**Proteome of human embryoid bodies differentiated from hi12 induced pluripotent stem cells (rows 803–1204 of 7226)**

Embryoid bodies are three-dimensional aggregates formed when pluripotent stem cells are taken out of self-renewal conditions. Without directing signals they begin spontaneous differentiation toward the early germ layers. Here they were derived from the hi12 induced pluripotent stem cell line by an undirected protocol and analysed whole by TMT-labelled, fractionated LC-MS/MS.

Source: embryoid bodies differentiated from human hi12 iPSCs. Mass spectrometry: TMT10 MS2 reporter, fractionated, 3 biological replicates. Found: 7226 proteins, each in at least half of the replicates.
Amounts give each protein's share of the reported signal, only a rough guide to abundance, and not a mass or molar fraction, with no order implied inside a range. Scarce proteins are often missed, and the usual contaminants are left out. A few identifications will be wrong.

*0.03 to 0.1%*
ALDH4A1; DHX16; PAPSS1.

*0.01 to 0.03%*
A0A1W2PNV4 (Actin-related protein 2/3 complex subunit 1A); AASS; ACAT2; ACO2; ACTL6A; ACTR2; ADD1; ADD2; ADH5; ADSL; ADSS2; AGPS; AGRN; AHCYL1; AIFM1; ALDH16A1; ALDH6A1.
ANK2; ANKFY1; ANKLE2; ARFGAP2; ARFGEF1; ARGLU1; ARHGEF7; ARID2; ARID3B; ASH2L; ASNS; ATAD2; ATF7IP; ATP2B1; ATP5F1C; ATXN10; BAG6.
BAIAP2; BAZ2A; BCAP31; BMS1; BRD4; BTAF1; BUB1B; C19orf53; CA2; CALU; CAST; CBX2; CBX3; CCDC124; CCDC47; CDK11B; CDK12.
CEBPZ; CEMIP2; CENPE; CENPV; CEP131; CETN2; CHAF1A; CHERP; CHMP2B; CHTOP; CIAPIN1; CLINT1; CLPX; CLTA; CLUH; CMTR1; CNN1.
CNN3; CNP; COL2A1; COL5A1; COPG1; COPG2; COPS2; COTL1; CPT2; CRMP1; CRNKL1; CS; CSTF2T; CTBP1; CTSD; CTTNBP2NL; CUL2.
DACH1; DDX50; DHX36; DLG1; DNAJB1; DNAJC9; DNM2; DNMT3A; DPP3; DYNC1LI2; EBNA1BP2; EDC4; EEF1B2; EIF2A; EIF2S3/EIF2S3B; EIF3E; EIF3I.
EIF3L; EIF4H; ELAC2; ELAVL1; ELOA; EPB41; ERCC6L; ERH; ESF1; ESYT1; ETF1; FAM136A; FARSB; FBL; FDFT1; FH; FLOT1.
FLOT2; FMR1; FNDC3A; FSTL1; FUBP3; G3BP1; GATAD2A; GFPT1; GGCT; GLRX3; GNAS; GNL3; GPATCH4; GPD2; GPKOW; GRB2; GSS.
GSTP1; GTF2F1; GTF2F2; GTF3C3; GTF3C4; HAUS6; HDGFL2; HEXB; HGS; HOOK3; HSPA14; IARS2; INA; INCENP; IPO4; IPO9; ISYNA1.
IWS1; JMJD1C; KDM1A; KHDRBS1; KIF21A; KIF2C; KIFC1; KRR1; LAMA5; LBR; LETM1; LIN28A; LIN28B; LLGL1; LMAN1; LONP1; LRPAP1.
LRRC47; LUC7L; LYAR; MAP1A; MARCKS; METAP2; MICAL1; MIS18A; MLH1; MOB4; MOV10; MRE11; MTDH; MYL6; MYO1C; NAMPT; NAP1L4.
NAV2; NCOA5; NDC80; NDUFS1; NEDD8; NEFM; NFXL1; NHERF1; NLN; NLRP2; NOP56; NRDC; NSD1; NSDHL; NUCB1; NUF2; NUP155.
NUP210; NUP88; NXF1; OGDH; OGT; OSBPL8; OXCT1; PAF1; PAFAH1B1; PALM; PARK7; PARN; PBDC1; PDHB; PDLIM5; PDLIM7; PDXDC1.
PFDN2; PFKM; PGM3; PHB1; PHIP; PLAA; PLCB3; PLRG1; PMPCB; POLDIP3; POLE; PPA1; PPAT; PPFIBP1; PPIL1; PPL; PPP2CA.
PPP2R2A; PPP4R3A; PPWD1; PRDX3; PREP; PRP4K; PRPF19; PRXL2A; PSMA4; PSMC4; PSMD11; PSMD12; PSMD13; PSMD14; PTBP2; PTMA; PTPN11.
PTPN12; PTPN13; PTPN23; PUM3; PYGL; PYM1; RAB10; RAB13; RAB1A; RAB3GAP2; RAB6A; RACK1; RAD23B; RBM10; RBM17; RBM27; RBP1.
RFC4; RFC5; RNF213; RO60; RPL13A; RPL17; RPL18A; RPL21; RPL26; RPL29; RPL30; RPL6; RPL7; RPS13; RPS14; RPS17; RPS20.
RPS5; RPS7; RPS9; RRP1B; RRS1; SAFB2; SALL2; SALL4; SARS1; SCAF1; SCAF11; SCAF4; SCAF8; SCFD1; SDHA; SEC23IP; SEC24C.
SEC31A; SEPTIN2; SF1; SF3A3; SGTA; SHTN1; SKIC3; SLC25A13; SMAD4; SMARCD1; SMC6; SMG1; SMU1; SNRNP40; SNRPA1; SNRPN; SNX5.
SOD1; SPAG9; SPATS2L; SPECC1L; SPEN; SRP14; SRSF10; SRSF2; SRSF7; SRSF9; STAG2; STAT1; STAU1; STAU2; STK26; SUCLA2; TACC3.
TAF15; TARDBP; TBC1D4; TBCD; TBCE; TCF20; TFAM; THOC1; THOC5; THYN1; TIAL1; TIMM44; TJP2; TKFC; TMF1; TP53BP2; TPBG.
TPP2; TPT1; TRIM24; TRIM71; TRIOBP; TRIP11; TRRAP; TSN; TSNAX; TSR1; TTLL12; TUBB2B; TXLNA; TXNL1; U2AF1; U2AF2; UACA.
UBE2O; UBE4B; UFL1; UMPS; USP10; USP24; UTP14A; UTP18; UTP6; VDAC1; VPS35; VPS4A; VRK1; WAPL; WBP11; WDR12; WDR43.
WTAP; XPO7; XRCC1; YTHDC1; YWHAB; ZC3H14; ZC3HAV1; ZNF185.